Title: Actrt3 – Actin-related protein T3, Rattus norvegicus

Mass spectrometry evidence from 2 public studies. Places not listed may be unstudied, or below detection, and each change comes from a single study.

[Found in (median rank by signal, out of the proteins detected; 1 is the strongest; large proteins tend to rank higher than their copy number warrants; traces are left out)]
spermatids  #970 of 4200 (1 study)
spermatocytes  #1100 of 4300 (1 study)
testis  #2100 of 5600 (1 study)

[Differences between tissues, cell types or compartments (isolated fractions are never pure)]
testis vs kidney — Rattus norvegicus — quantified only in testis (n=4)